Title: Bos taurus WDR5 – WD repeat-containing protein 5

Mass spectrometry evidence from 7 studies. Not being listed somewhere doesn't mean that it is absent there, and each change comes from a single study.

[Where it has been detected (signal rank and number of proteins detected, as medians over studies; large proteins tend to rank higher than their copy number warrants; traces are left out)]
* peripheral blood lymphocytes — no. 640 of 1900 (1 study)
* myoblasts — no. 2000 of 4800 (1 study)
* blastocyst — no. 1400 of 2300 (1 study)
* anterior pituitary — no. 2000 of 3800 (1 study)
* arcuate nucleus — no. 2700 of 4300 (1 study)
* testis — no. 3000 of 4400 (1 study)

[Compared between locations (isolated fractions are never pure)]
* endometrium vs oviduct [Bos taurus decellularized extracellular matrix]: 1.6x higher (n=10)